**CHLRE_03g193750v5 Aminomethyltransferase in Chlamydomonas reinhardtii**

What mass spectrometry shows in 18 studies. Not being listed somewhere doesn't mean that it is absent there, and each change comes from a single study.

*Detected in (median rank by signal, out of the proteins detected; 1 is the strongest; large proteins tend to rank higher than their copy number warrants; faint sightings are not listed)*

* cultured cells | no. 270 of 2300 (15 studies, middle half 220 to 340)

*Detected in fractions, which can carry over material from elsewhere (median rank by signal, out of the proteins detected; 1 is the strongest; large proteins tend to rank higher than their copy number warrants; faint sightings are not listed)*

* cultured cells, mitochondria | no. 40 of 600 (1 study)
* cultured cells, membranes | no. 220 of 1800 (1 study)
* cultured cells, thylakoids | no. 460 of 2200 (1 study)
* cultured cells, thylakoid membranes | no. 380 of 1300 (1 study)